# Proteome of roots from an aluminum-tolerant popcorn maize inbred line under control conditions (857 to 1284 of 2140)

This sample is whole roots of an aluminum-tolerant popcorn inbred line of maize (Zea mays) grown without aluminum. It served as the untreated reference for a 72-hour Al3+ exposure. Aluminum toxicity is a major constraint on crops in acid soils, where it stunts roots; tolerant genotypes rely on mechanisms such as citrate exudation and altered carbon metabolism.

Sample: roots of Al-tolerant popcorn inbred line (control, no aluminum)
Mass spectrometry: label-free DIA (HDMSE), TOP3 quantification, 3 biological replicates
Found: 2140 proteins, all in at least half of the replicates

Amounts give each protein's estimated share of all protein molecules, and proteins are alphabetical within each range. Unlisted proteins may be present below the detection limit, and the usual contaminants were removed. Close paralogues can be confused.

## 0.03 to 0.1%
Glycine-rich protein (LOC100191540)
Vesicle-associated membrane protein 722 (LOC100191650)
Glycosyltransferase (LOC100191664)
Soluble epoxide hydrolase (LOC100191966)
Proteasome subunit alpha type (LOC100193140)
Malate dehydrogenase (LOC100193743)
Proteasome subunit beta (LOC100272427)
Sulfurtransferase (LOC100275494)
NADPH--cytochrome P450 reductase (LOC100279923)
Eukaryotic aspartyl protease family protein (LOC100279940)
Stem-specific protein TSJT1 (LOC100281995)
Endonuclease 2 (LOC100282067)
Tropinone reductase (LOC100282692)
Putative sarcosine oxidase (LOC100283462)
Eukaryotic aspartyl protease family protein (LOC100283967)
Alpha-1,4 glucan phosphorylase (LOC100285259)
Glutamate--cysteine ligase (LOC100381846)
Calreticulin-3 (LOC100382232)
Putative acyl-CoA dehydrogenase IBR3 (LOC100502333)
Peptidyl-prolyl cis-trans isomerase (LOC103629299)
Alanine--glyoxylate aminotransferase 2 homolog 1 mitochondrial (LOC103631778)
14-3-3-like protein (LOC103643291)
Beta-glucosidase 17 (LOC103650330)
3-ketoacyl reductase GL8B (LOC103653730)
Ribonucleoside-diphosphate reductase (LOC110017794)
Putative aldo-keto reductase 4 (ZEAMMB73_Zm00001d006365)
Heat shock 70 kDa protein 14 (ZEAMMB73_Zm00001d009948)
Translationally-controlled tumor protein-like protein (ZEAMMB73_Zm00001d014957)
Phenylalanine ammonia-lyase (ZEAMMB73_Zm00001d017274)
Chitinase 1 (ZEAMMB73_Zm00001d017639)
Heteroglycan glucosidase 1 (ZEAMMB73_Zm00001d019497)
60S ribosomal protein L35a-2 (ZEAMMB73_Zm00001d020201)
Prolyl endopeptidase (ZEAMMB73_Zm00001d023749)
ATP-dependent DNA helicase (ZEAMMB73_Zm00001d030046)
40S ribosomal protein S4 (ZEAMMB73_Zm00001d034790)
Retrovirus-related Pol polyprotein LINE-1 (ZEAMMB73_Zm00001d040503)
Proteasome subunit beta type (ZEAMMB73_Zm00001d046600)
Protein TOPLESS (ZEAMMB73_Zm00001d047897)
Proteasome endopeptidase complex (ZEAMMB73_Zm00001d051211)

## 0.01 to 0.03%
Isocitrate dehydrogenase (A0A1D6HC33)
Dihydroxyacetone kinase (A0A1D6L2B0)
Uncharacterized protein (A0A1X7YED4)
Aldehyde dehydrogenase (A0A1X7YEY9)
Uncharacterized protein (A0A1X7YFG5)
Uncharacterized protein (A0A3B6U5S8)
Actin-1 (ACT1)
Acetolactate synthase 1, chloroplastic (ALS1)
Aminoaldehyde dehydrogenase 2 (AMADH2)
Ubiquinol oxidase (aox1)
Ubiquinol oxidase (aox2)
Anamorsin homolog (B6TB21)
DIBOA-glucoside dioxygenase BX6 (BX6)
Caffeoyl-CoA O-methyltransferase 1 (CCOAOMT1)
Zealexin A1 synthase (CYP71Z18)
Alcohol dehydrogenase class-3 (FDH)
Ferritin-1, chloroplastic (FER1)
Eukaryotic translation initiation factor 3 subunit M (K7VAS4)
Malate synthase, glyoxysomal (LIP)
Dhurrinase-like B-glucosidase (LOC100174972)
2-dehydro-3-deoxyphosphooctonate aldolase (LOC100191165)
Retrovirus-related Pol polyprotein LINE-1 (LOC100191334)
Reticulon-like protein (LOC100191362)
Membrane-associated protein VIPP1 chloroplastic (LOC100191375)
Alkaline/neutral invertase CINV2 (LOC100191591)
N-acetyl-gamma-glutamyl-phosphate reductase (LOC100191877)
Calcium pump2 (LOC100192002)
Peroxisomal (S)-2-hydroxy-acid oxidase GLO1 (LOC100192687)
Peroxisomal membrane protein 11C (LOC100192700)
Jacalin-type lectin domain-containing protein (LOC100192837)
Alpha-L-fucosidase 1 (LOC100192871)
Branched-chain-amino-acid aminotransferase (LOC100192912)
L-ornithine N5-acetyltransferase NATA1 (LOC100193115)
NEDD8-activating enzyme E1 regulatory subunit (LOC100193236)
Ras-related protein RABA2a (LOC100193335)
Glycerol kinase (LOC100193522)
Malate dehydrogenase (LOC100193663)
40S ribosomal protein S25-1 (LOC100193720)
Nuclear transport factor 2 (NTF2) family protein with RNA binding (RRM-RBD-RNP motifs) domain (LOC100193813)
NAD(P)-binding Rossmann-fold superfamily protein (LOC100193896)
USP family protein (LOC100194018)
4-hydroxy-tetrahydrodipicolinate reductase 2 chloroplastic (LOC100194039)
Citrate synthase (LOC100194338)
Shikimate O-hydroxycinnamoyltransferase (LOC100194386)
Cysteine synthase (LOC100216722)
Peroxidase (LOC100216881)
2-Cys peroxiredoxin BAS1 chloroplastic (LOC100217217)
Putative 2-oxoglutarate-dependent dioxygenase AOP1 (LOC100272363)
Cleavage and polyadenylation specificity factor (CPSF) A subunit protein (LOC100272422)
Ribosomal protein L17c (LOC100272465)
Bifunctional protein FolD 2 (LOC100272563)
Oxysterol-binding protein-related protein 3B (LOC100272570)
Ras-related protein RABA1f (LOC100272710)
Trans-cinnamate 4-monooxygenase (LOC100272756)
26S protease regulatory subunit 7 homolog A (LOC100272769)
Eukaryotic translation initiation factor 3 subunit F (LOC100272886)
Hydroxyproline-rich glycoprotein family protein (LOC100272926)
Carboxypeptidase (LOC100273202)
V-type proton ATPase subunit E3 (LOC100273417)
RNA-binding (RRM/RBD/RNP motifs) family protein (LOC100273471)
Peroxidase (LOC100273479)
Cytochrome P450 84A1 (LOC100273589)
Xylem bark cysteine peptidase 3 (LOC100273952)
3-ketoacyl-CoA thiolase 2 peroxisomal (LOC100274263)
ADPATP carrier protein 1 mitochondrial (LOC100274442)
Dihydrolipoamide acetyltransferase component of pyruvate dehydrogenase complex (LOC100274483)
Folate gamma-glutamyl hydrolase (LOC100274493)
Lecithin-cholesterol acyltransferase-like 1 (LOC100274532)
Dirigent protein (LOC100274585)
Protein LURP1 (LOC100275492)
60S ribosomal protein L31 (LOC100276690)
Sucrose synthase (LOC100278478)
Aminomethyltransferase (LOC100279332)
Heat shock protein 90-5 chloroplastic (LOC100279992)
Glutathione peroxidase (LOC100280060)
Homoserine dehydrogenase (LOC100280067)
Sulfotransferase (LOC100280082)
Phospholipase D (LOC100280265)
Glucose-6-phosphate 1-epimerase (LOC100280296)
Ornithine carbamoyltransferase chloroplastic (LOC100280306)
Glutathione S-transferase family protein (LOC100280390)
Putative voltage-gated potassium channel subunit beta (LOC100280467)
Putative TCP-1/cpn60 chaperonin family protein isoform 1 (LOC100280498)
Proteasome subunit beta (LOC100280821)
Flavoprotein wrbA (LOC100280914)
60S ribosomal protein L9-1 (LOC100280993)
Arogenate dehydrogenase 1 chloroplastic (LOC100281038)
Glyoxylate reductase (LOC100281069)
AMP-binding protein (LOC100281089)
Eukaryotic translation initiation factor 3 subunit I (LOC100281110)
Flavonoid 3-monooxygenase (LOC100281181)
Transmembrane 9 superfamily member (LOC100281207)
Asparaginyl-tRNA synthetase, cytoplasmic 3 (LOC100281485)
Carboxypeptidase (LOC100281514)
Glucose-6-phosphate isomerase (LOC100281592)
S-formylglutathione hydrolase (LOC100282053)
Putative aminotransferase class III superfamily protein (LOC100282236)
Alpha/beta-Hydrolases superfamily protein (LOC100282241)
Actin-1 (LOC100282267)
Oligosaccharide transporter (LOC100282286)
NADPH:quinone oxidoreductase (LOC100282318)
Aspartate aminotransferase chloroplastic (LOC100282625)
40S ribosomal protein S3a (LOC100282717)
ERBB-3 BINDING PROTEIN 1 (LOC100282838)
Dehydrogenase/reductase SDR family member 2 (LOC100282854)
Dolichyl-diphosphooligosaccharide--protein glycosyltransferase subunit 1 (LOC100282884)
Elongation factor 1-beta (LOC100282885)
Mitochondrial import receptor subunit TOM40 (LOC100283111)
Germin-like protein (LOC100283161)
Chemocyanin (LOC100283222)
Enolase (LOC100283280)
6,7-dimethyl-8-ribityllumazine synthase (LOC100283301)
60S ribosomal protein L11 (LOC100283310)
Threonine synthase (LOC100283397)
Peptidylprolyl isomerase (LOC100283417)
Putative carboxylesterase 2 (LOC100283424)
Cysteine protease5 (LOC100283433)
Acetylornithine deacetylase (LOC100283456)
Gibberellin receptor GID1L2 (LOC100283652)
60S ribosomal protein L13a-1 (LOC100283655)
Proteasome subunit alpha type (LOC100283656)
Phosphotransferase (LOC100283735)
Glycine-rich RNA-binding protein 2 (LOC100283778)
Cysteine protease 1 (LOC100283826)
Actin-7 (LOC100283878)
Calnexin (LOC100283947)
Reticulon-like protein (LOC100284105)
Pathogenesis-related family protein (LOC100284129)
Gibberellin receptor GID1L2 (LOC100284217)
NDR1/HIN1-like 1 (LOC100284250)
Glucose-6-phosphate 1-dehydrogenase (LOC100284317)
4-methyl-5-thiazole monophosphate biosynthesis protein (LOC100284612)
Elongation factor 1-alpha (LOC100284707)
Serine carboxypeptidase 1 (LOC100284785)
Pectin lyase-like superfamily protein (LOC100284797)
Dihydroflavonol-4-reductase (LOC100284846)
Glycosyltransferase (LOC100284856)
Zinc finger (C3HC4-type RING finger) family protein (LOC100284967)
Peroxidase (LOC100285056)
Cytochrome b561 and DOMON domain-containing protein (LOC100285512)
Peptidylprolyl isomerase (LOC100285758)
2-oxoglutarate (2OG) and Fe(II)-dependent oxygenase superfamily protein (LOC100285776)
Heat shock protein 90-6 mitochondrial (LOC100286003)
60S ribosomal protein L18a (LOC100286074)
Isoamyl acetate-hydrolyzing esterase (LOC100286087)
Retrotransposon protein SINE subclass (LOC100286141)
3-isopropylmalate dehydratase small subunit 2 (LOC100286245)
AKIN gamma (LOC100286384)
Long chain acyl-CoA synthetase 8 (LOC100304373)
FAS1 domain-containing protein (LOC100304417)
Serine/threonine-protein phosphatase (LOC100381284)
60S ribosomal protein L4-1 (LOC100382075)
UTP--glucose-1-phosphate uridylyltransferase (LOC100382295)
Actin-interacting protein 1-2 (LOC100382413)
Leukotriene A-4 hydrolase-like protein (LOC100382637)
Cytochrome P450 CYP72A123 (LOC100382651)
GTP-binding nuclear protein (LOC100382806)
Non-lysosomal glucosylceramidase (LOC100383283)
Protein RETICULATA-RELATED 3 chloroplastic (LOC100383393)
Glucose-6-phosphate 1-dehydrogenase (LOC100383421)
Aladin (LOC100383460)
AAA-ATPase ASD mitochondrial (LOC100383595)
Dynamin-related protein 3A (LOC100383931)
Phosphoenolpyruvate carboxylase 3 (LOC100384708)
Isoleucine--tRNA ligase cytoplasmic (LOC100384866)
Phospho-2-dehydro-3-deoxyheptonate aldolase (LOC100501272)
Malic enzyme (LOC100501486)
DEAD-box ATP-dependent RNA helicase 52 (LOC100501699)
Alpha-xylosidase 1 (LOC100501905)
Cyclase family protein (LOC100502334)
Dirigent protein (LOC103164609)
Allene oxide synthase chloroplastic (LOC103625850)
Glycosyltransferase (LOC103629963)
Heat shock 70 kDa protein 14 (LOC103630125)
Carboxypeptidase (LOC103630156)
Delta-1-pyrroline-5-carboxylate synthase (LOC103630430)
GroES-like zinc-binding alcohol dehydrogenase family protein (LOC103630457)
Copper transporter 5 (LOC103632817)
Peroxidase (LOC103635254)
ABC transporter B family member 9 (LOC103635286)
Benzoxazinone synthesis10 (LOC103635822)
Putative FAD-binding Berberine family protein (LOC103638604)
40S ribosomal protein S19 (LOC103639054)
Calcium pump3 (LOC103639290)
Extensin-like protein (LOC103641995)
Inosine-5'-monophosphate dehydrogenase (LOC103644011)
UDP-glycosyltransferase 89B1 (LOC103645845)
AICARFT/IMPCHase bienzyme family protein (LOC103645947)
Dirigent protein (LOC103646993)
Putative phosphoribosylformylglycinamidine synthase chloroplastic/mitochondrial (LOC103648345)
Peroxidase (LOC103650080)
Beta-glucosidase 17 (LOC103650610)
Peroxidase (LOC103653548)
Putative apyrase family protein (LOC103654305)
ABC transporter G family member 40 (LOC103654816)
Peroxidase (LOC107546759)
Calmodulin (LOC541661)
Acetyltransferase component of pyruvate dehydrogenase complex (LOC541781)
Glutathione reductase (LOC541986)
Chaperonin 60 subunit beta 2 chloroplastic (LOC542185)
Calcium dependent protein kinase5 (LOC542224)
Malate synthase (LOC542252)
Calnexin homolog2 (LOC542421)
40S ribosomal protein S13 (LOC542726)
DNA binding activity3 (LOC542763)
Mitogen-activated protein kinase (MPK6-2)
NADH-ubiquinone oxidoreductase chain 1 (nad1)
12-oxo-phytodienoic acid reductase (OPR4)
L-lactate dehydrogenase (P29038)
Unknown protein from spot 207 of 2D-PAGE of etiolated coleoptile (P80617)
Protein P21 (pco103560(319))
Pyruvate decarboxylase (pdc2)
Protein disulfide isomerase (PDIL2-2)
Inorganic phosphate transporter 1 (pht2)
Aquaporin PIP1-1 (PIP1-1)
Aldehyde dehydrogenase2 (rf2b)
Large ribosomal subunit protein P2A (RPP2A)
(S)-beta-macrocarpene synthase (TPS11)
CASP-like protein 1 (ZEAMMB73_Zm00001d001780)
Eukaryotic translation initiation factor 3 subunit C (ZEAMMB73_Zm00001d002169)
ABC transporter C family member 2 (ZEAMMB73_Zm00001d002275)
26S proteasome non-ATPase regulatory subunit 1 homolog (ZEAMMB73_Zm00001d002373)
60S ribosomal protein L3-1 (ZEAMMB73_Zm00001d002462)
Proline--tRNA ligase cytoplasmic (ZEAMMB73_Zm00001d002585)
Cytochrome P450 family 72 subfamily A polypeptide 8 (ZEAMMB73_Zm00001d002937)
Adenosine kinase 2 (ZEAMMB73_Zm00001d003017)
Stachyose synthase (ZEAMMB73_Zm00001d003277)
2-oxoglutarate dehydrogenase E1 component (ZEAMMB73_Zm00001d003947)
60S ribosomal protein L37a-2 (ZEAMMB73_Zm00001d004009)
60S ribosomal protein L35 (ZEAMMB73_Zm00001d004052)
Protein transport protein Sec24-like (ZEAMMB73_Zm00001d004466)
ATP-dependent DNA helicase (ZEAMMB73_Zm00001d004573)
Glycosyl hydrolase superfamily protein (ZEAMMB73_Zm00001d004768)
Protein TPLATE (ZEAMMB73_Zm00001d004785)
Actin-7 (ZEAMMB73_Zm00001d004855)
Spermidine synthase 2 (ZEAMMB73_Zm00001d005159)
Aquaporin PIP2-2 (ZEAMMB73_Zm00001d005421)
L-ascorbate peroxidase 2 cytosolic (ZEAMMB73_Zm00001d006056)
RHOMBOID-like protein (ZEAMMB73_Zm00001d006179)
Valine--tRNA ligase mitochondrial 1 (ZEAMMB73_Zm00001d006296)
Male sterile32 (ZEAMMB73_Zm00001d006565)
HOPM interactor 7 (ZEAMMB73_Zm00001d006607)
Putative TCP-1/cpn60 chaperonin family protein (ZEAMMB73_Zm00001d008369)
Protein MEI2-like 1 (ZEAMMB73_Zm00001d008437)
Gamma-glutamyltranspeptidase 3 (ZEAMMB73_Zm00001d008628)
Aspartate--tRNA ligase 2 cytoplasmic (ZEAMMB73_Zm00001d008975)
Cytochrome P450 71A26 (ZEAMMB73_Zm00001d008984)
NmrA-like negative transcriptional regulator family protein (ZEAMMB73_Zm00001d009022)
Farnesyl pyrophosphate synthase1 (ZEAMMB73_Zm00001d009431)
ATP synthase subunit beta (ZEAMMB73_Zm00001d009488)
Dynamin protein 1A (ZEAMMB73_Zm00001d009504)
Malate dehydrogenase (ZEAMMB73_Zm00001d009640)
Protein HYPER-SENSITIVITY-RELATED 4 (ZEAMMB73_Zm00001d009734)
Heat shock 70 kDa protein 14 (ZEAMMB73_Zm00001d009950)
Guanosine nucleotide diphosphate dissociation inhibitor (ZEAMMB73_Zm00001d010255)
GDSL esterase/lipase (ZEAMMB73_Zm00001d010451)
Ras-related protein RABG3f (ZEAMMB73_Zm00001d010733)
ULP_PROTEASE domain-containing protein (ZEAMMB73_Zm00001d011048)
Eukaryotic translation initiation factor 3 subunit F (ZEAMMB73_Zm00001d011100)
Putative ADP-ribosylation factor GTPase-activating protein AGD11 (ZEAMMB73_Zm00001d011855)
GDSL esterase/lipase (ZEAMMB73_Zm00001d012495)
Protein EXPORTIN 1A (ZEAMMB73_Zm00001d012815)
Protein DETOXIFICATION 40 (ZEAMMB73_Zm00001d013809)
Malate dehydrogenase (ZEAMMB73_Zm00001d014030)
60S ribosomal protein L23 (ZEAMMB73_Zm00001d014073)
Ubiquitin-conjugating enzyme E2 4 (ZEAMMB73_Zm00001d014108)
Alanine aminotransferase5 (ZEAMMB73_Zm00001d014258)
GDSL esterase/lipase (ZEAMMB73_Zm00001d014817)
60S ribosomal protein L19 (ZEAMMB73_Zm00001d015300)
26S protease regulatory subunit 6B-like protein (ZEAMMB73_Zm00001d015886)
UDP-glycosyltransferase 73D1 (ZEAMMB73_Zm00001d016091)
Ypt homolog4 (ZEAMMB73_Zm00001d017456)
Enhancer of mRNA-decapping protein 4 (ZEAMMB73_Zm00001d017883)
NADH dehydrogenase [ubiquinone] 1 alpha subcomplex subunit 9 mitochondrial (ZEAMMB73_Zm00001d018479)
DEAD-box ATP-dependent RNA helicase 34 (ZEAMMB73_Zm00001d018542)
T-complex protein 1 subunit epsilon (ZEAMMB73_Zm00001d018694)
Transducin family protein / WD-40 repeat family protein (ZEAMMB73_Zm00001d018724)
Pathogenesis-related protein 1 (ZEAMMB73_Zm00001d018734)
Plasma membrane ATPase (ZEAMMB73_Zm00001d019062)
Nitrile-specifier protein 1 (ZEAMMB73_Zm00001d019221)
Phosphoglucosamine mutase family protein (ZEAMMB73_Zm00001d019568)
Short-chain dehydrogenase TIC 32 chloroplastic (ZEAMMB73_Zm00001d019754)
Enolase 1 chloroplastic (ZEAMMB73_Zm00001d020309)
Beta-glucosidase 11 (ZEAMMB73_Zm00001d021119)
Transmembrane 9 superfamily member (ZEAMMB73_Zm00001d021392)
ABC transporter G family member 34 (ZEAMMB73_Zm00001d021647)
Receptor-like protein kinase RK20-1 (ZEAMMB73_Zm00001d021698)
Protein transport protein SEC31 homolog B (ZEAMMB73_Zm00001d022378)
Elongation factor 1-beta (ZEAMMB73_Zm00001d022513)
Ubiquitin-activating enzyme E1 2 (ZEAMMB73_Zm00001d022578)
Ubiquitin-activating enzyme E1 2 (ZEAMMB73_Zm00001d023222)
Alpha-humulene/(-)-(E)-beta-caryophyllene synthase (ZEAMMB73_Zm00001d024207)
V-type proton ATPase subunit D (ZEAMMB73_Zm00001d024242)
Monodehydroascorbate reductase 5 mitochondrial (ZEAMMB73_Zm00001d024633)
Agmatine deiminase (ZEAMMB73_Zm00001d025644)
MATH domain-containing protein (ZEAMMB73_Zm00001d026505)
Pyruvate kinase (ZEAMMB73_Zm00001d026619)
GMP synthase [glutamine-hydrolyzing] (ZEAMMB73_Zm00001d026685)
Calcium-transporting ATPase (ZEAMMB73_Zm00001d028093)
Putative mitochondrial-processing peptidase subunit beta mitochondrial (ZEAMMB73_Zm00001d028194)
ATP synthase subunit gamma mitochondrial (ZEAMMB73_Zm00001d028207)
40S ribosomal protein S20-1 (ZEAMMB73_Zm00001d028426)
Heat shock cognate 70 kDa protein 2 (ZEAMMB73_Zm00001d028630)
Arginine biosynthesis bifunctional protein ArgJ, chloroplastic (ZEAMMB73_Zm00001d028662)
L-Aspartase-like family protein (ZEAMMB73_Zm00001d028921)
Sterol-4-alpha-carboxylate 3-dehydrogenase, decarboxylating (ZEAMMB73_Zm00001d029454)
Hexose transporter (ZEAMMB73_Zm00001d029762)
ATP binding protein (ZEAMMB73_Zm00001d030223)
Thiolase1 (ZEAMMB73_Zm00001d031212)
Membrane steroid-binding protein 1 (ZEAMMB73_Zm00001d032531)
Alpha-galactosidase (ZEAMMB73_Zm00001d032608)
Serine/threonine protein phosphatase 2A regulatory subunit B''alpha (ZEAMMB73_Zm00001d032708)
Serine/threonine-protein phosphatase (ZEAMMB73_Zm00001d032989)
Uncharacterized conserved protein UCP031088 alpha/beta hydrolase (ZEAMMB73_Zm00001d033237)
p-loop containing nucleoside triphosphate hydrolase superfamily protein (ZEAMMB73_Zm00001d033292)
Succinate dehydrogenase12 (ZEAMMB73_Zm00001d033554)
ILITYHIA (ZEAMMB73_Zm00001d033817)
Exhydrolase II (ZEAMMB73_Zm00001d034017)
Tubulin beta chain (ZEAMMB73_Zm00001d034022)
Cytochrome P450 family 81 subfamily D polypeptide 8 (ZEAMMB73_Zm00001d034107)
Inosine-5'-monophosphate dehydrogenase (ZEAMMB73_Zm00001d034320)
Aldehyde oxidase4 (ZEAMMB73_Zm00001d034388)
Systemin receptor SR160 (ZEAMMB73_Zm00001d034427)
Beta-hexosaminidase (ZEAMMB73_Zm00001d035598)
Phospholipase A1-IIgamma (ZEAMMB73_Zm00001d035640)
Leucine-rich repeat (LRR) family protein (ZEAMMB73_Zm00001d035756)
Chitinase2 (ZEAMMB73_Zm00001d036370)
Peptidyl-prolyl cis-trans isomerase (ZEAMMB73_Zm00001d036442)
DUF538 family protein (ZEAMMB73_Zm00001d037018)
Elongation factor 1-alpha (ZEAMMB73_Zm00001d037905)
Phosphoglycerate kinase (ZEAMMB73_Zm00001d038579)
Glycosyltransferase (ZEAMMB73_Zm00001d038605)
14-3-3-like protein GF14 nu (ZEAMMB73_Zm00001d038649)
D-amino-acid transaminase chloroplastic (ZEAMMB73_Zm00001d039264)
Uncharacterized protein (ZEAMMB73_Zm00001d040010)
Deoxy xylulose reductoisomerase1 (ZEAMMB73_Zm00001d040163)
26S proteasome non-ATPase regulatory subunit 14-like protein (ZEAMMB73_Zm00001d040334)
UDP-glucuronic acid decarboxylase 4 (ZEAMMB73_Zm00001d040667)
Aconitate hydratase 3 mitochondrial (ZEAMMB73_Zm00001d040769)
E3 ubiquitin-protein ligase UPL1 (ZEAMMB73_Zm00001d041105)
Heparanase-like protein 1 (ZEAMMB73_Zm00001d041511)
Translocon-associated protein beta (TRAPB) family protein (ZEAMMB73_Zm00001d041569)
Jasmonate-induced protein (ZEAMMB73_Zm00001d041663)
CPK21 (ZEAMMB73_Zm00001d041871)
Villin-2 (ZEAMMB73_Zm00001d042084)
40S ribosomal protein S7 (ZEAMMB73_Zm00001d042323)
Glutamate-oxaloacetate transaminase4 (ZEAMMB73_Zm00001d042685)
Hevamine-A (ZEAMMB73_Zm00001d042768)
Protein FATTY ACID EXPORT 3 chloroplastic (ZEAMMB73_Zm00001d043059)
Metacaspase-6 (ZEAMMB73_Zm00001d043195)
Insulin-degrading enzyme-like 1 peroxisomal (ZEAMMB73_Zm00001d043274)
Glycosyltransferase (ZEAMMB73_Zm00001d043544)
Putative phosphoethanolamine N-methyltransferase (ZEAMMB73_Zm00001d043771)
Glutamate synthase 1 (ZEAMMB73_Zm00001d043845)
3'-5' exonuclease domain-containing protein / K homology domain-containing protein / KH domain-containing protein (ZEAMMB73_Zm00001d044243)
Alpha/beta-Hydrolases superfamily protein (ZEAMMB73_Zm00001d045216)
Multidrug resistance-associated protein3 (ZEAMMB73_Zm00001d045269)
Profilin (ZEAMMB73_Zm00001d045323)
Asparagine synthetase [glutamine-hydrolyzing] (ZEAMMB73_Zm00001d045675)
3-hydroxyisobutyryl-CoA hydrolase-like protein 3 mitochondrial (ZEAMMB73_Zm00001d046456)
Isoleucine--tRNA ligase cytoplasmic (ZEAMMB73_Zm00001d046581)
Alpha-N-acetylglucosaminidase (ZEAMMB73_Zm00001d047455)
Beta-adaptin-like protein C (ZEAMMB73_Zm00001d047464)
Putative nucleolar protein 5-1 (ZEAMMB73_Zm00001d047481)
Serine/arginine-rich-splicing factor SR34 (ZEAMMB73_Zm00001d047498)
ABC transporter E family member 2 (ZEAMMB73_Zm00001d047534)
Glucose-6-phosphate 1-dehydrogenase 4 chloroplastic (ZEAMMB73_Zm00001d047587)
Tubulin alpha chain (ZEAMMB73_Zm00001d048065)
Carboxypeptidase (ZEAMMB73_Zm00001d048690)
40S ribosomal protein S8 (ZEAMMB73_Zm00001d049942)
Enoyl-[acyl-carrier-protein] reductase (ZEAMMB73_Zm00001d049975)
Betaine aldehyde dehydrogenase 2 mitochondrial (ZEAMMB73_Zm00001d050339)
Dihydrolipoamide acetyltransferase component of pyruvate dehydrogenase complex (ZEAMMB73_Zm00001d050383)
SAM domain family protein (ZEAMMB73_Zm00001d050637)
Putative cytochrome P450 superfamily protein (ZEAMMB73_Zm00001d050955)
Isocitrate dehydrogenase (ZEAMMB73_Zm00001d050967)
Glutathione peroxidase (ZEAMMB73_Zm00001d051392)
Carbamoyl-phosphate synthase small chain (ZEAMMB73_Zm00001d051586)
ATG8-interacting protein 1 (ZEAMMB73_Zm00001d051885)
Oxysterol-binding protein-related protein 3B (ZEAMMB73_Zm00001d052202)
Putative alpha-L-arabinofuranosidase family protein (ZEAMMB73_Zm00001d052425)
Calcium-transporting ATPase (ZEAMMB73_Zm00001d052457)
Nicalin (ZEAMMB73_Zm00001d052758)
Putative TCP-1/cpn60 chaperonin family protein (ZEAMMB73_Zm00001d052882)
26S proteasome non-ATPase regulatory subunit 3 homolog A (ZEAMMB73_Zm00001d053232)
Lipoxygenase (ZEAMMB73_Zm00001d053675)
Aldehyde dehydrogenase (ZEAMMB73_Zm00001d053776)
Glycosyl hydrolase family protein (ZEAMMB73_Zm00001d053982)
Dicarboxylic acid transporter2 (ZmpDCT2)